purH, Bifunctional purine biosynthesis protein PurH, Escherichia coli [P15639]

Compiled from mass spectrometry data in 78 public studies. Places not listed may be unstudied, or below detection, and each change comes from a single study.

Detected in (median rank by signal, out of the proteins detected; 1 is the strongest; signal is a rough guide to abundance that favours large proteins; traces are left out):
biofilm [#310 of 2100 (2 studies, 300 to 310)]
cultured cells [#440 of 1600 (67 studies, middle half 180 to 750)]
cultured cells (Escherichia coli with Escherichia virus T7) [#640 of 2700 (1 study)]
cultured cells (Escherichia coli with Eggerthella lenta) [#470 of 1300 (1 study)]
cultured cells (Escherichia coli with Piromyces finnis) [#640 of 1600 (1 study)]
cultured cells (Escherichia coli with Escherichia phage hildybeyeler) [#1200 of 2400 (1 study)]
SNU-C5 cells (Homo sapiens with Escherichia coli) [#3100 of 9100 (1 study)]
biofilm (Proteus mirabilis with Escherichia coli) [#2700 of 5300 (1 study)]
biofilm (Proteus mirabilis with Escherichia coli with Enterococcus faecalis) [#3200 of 5700 (1 study)]

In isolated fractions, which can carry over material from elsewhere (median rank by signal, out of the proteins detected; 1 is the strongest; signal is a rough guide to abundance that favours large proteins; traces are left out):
cultured cells, OOPS interphase [#50 of 1100 (1 study)]
cultured cells, soluble high molecular weight fraction [#220 of 1800 (1 study)]
culture medium (Escherichia phage lambda with Escherichia coli) [#200 of 1500 (1 study)]
cultured cells, soluble fraction [#300 of 2100 (1 study)]
cultured cells, protein aggregates [#460 of 2400 (1 study)]
cultured cells, insoluble fraction [#530 of 2100 (1 study)]

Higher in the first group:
Escherichia coli K-12 cells; editing-deficient IleRS vs wild-type IleRS, both with clpB deletion and valine added: 1.6× (n=4)
Escherichia coli K-12 cells growing in LB; 90 min outgrowth vs stationary phase (0 min): 8.6× (n=2)
OOPS interphase (protein-RNA adducts) from UV-cross-linked Escherichia coli cells; RNase digestion vs no RNase: 1.5× (n=4)
Escherichia coli K-12 MG1655 cells grown in Gutnick minimal medium and nitrogen-starved for 24 h; hfq deletion vs wild type: 1.4× (n=3)
Escherichia coli K-12 MG1655 cultures; lon E240K suppressor vs rnpA49 parent, both at 40 C: 1.3× (n=2)
Escherichia coli K-12 MG1655 cultures; 5x rnpA49 amplification vs rnpA49 parent, both at 30 C: 1.4× (n=2)
Escherichia coli K-12 MG1655 cultures; 5x rnpA49 amplification vs rnpA49 parent, both at 40 C: 1.7× (n=2)
Escherichia coli BW25113 cells grown in M9 minimal medium; glucose plus casamino acids vs glucose only, wild type: 2× (n=3)
Escherichia coli cells grown in M9 minimal medium; glucose plus casamino acids vs glucose only, strain LY177: 2.4× (n=3)
engineered E. coli strain MX203 cultures; 0.5 mM IPTG vs no IPTG, phaB plasmid: 1.8× (n=3)
human SNU-C5 colorectal cancer cells; EPEC-0 infection (2 h) vs uninfected: 6.9× (n=2)
human SNU-C5 colorectal cancer cells; EPEC-1 infection (2 h) vs uninfected: 34× (n=2)
human SNU-C5 colorectal cancer cells; EPEC-2 infection (2 h) vs uninfected: 30× (n=2)
human SNU-C5 colorectal cancer cells; EPEC-1 TirAA infection (2 h) vs uninfected: 42× (n=2)

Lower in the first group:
Escherichia coli MG1655 cells grown in LB; dnaKJ and lon deletion vs wild type: 1.8× (n=2)
Escherichia coli clinical strain B36 cells; human serum vs RPMI medium, 2 h: 4.7× (n=6)
Escherichia coli clinical strain MS14384 cells; human serum vs RPMI medium, 2 h: 2.7× (n=6)
Escherichia coli clinical strain MS14387 cells; human serum vs RPMI medium, 2 h: 4.8× (n=6)
Escherichia coli K-12 MG1655 cells grown in Gutnick minimal medium and nitrogen-starved for 24 h; sdsR deletion vs wild type: 1.7× (n=3)
Escherichia coli ATCC 25922 grown to early stationary phase in Mueller-Hinton broth; nitroxoline-resistant mutant M1 vs wild type: 1.7× (n=4)
soluble fraction of E. coli delta metC cells grown in minimal medium to stationary phase; Resc4 expression vs natural metC expression: 1.7× (n=3)

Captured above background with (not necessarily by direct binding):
photoaffinity probe streptavidin pull-downs from Escherichia coli K-12 lysate; phosphohistidine analog probe pull-down vs methyl control probe pull-down: 15× (n=3)

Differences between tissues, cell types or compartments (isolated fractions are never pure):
Escherichia coli cultured cells; outer membrane vesicles vs parent whole bacteria: 13× lower (n=3)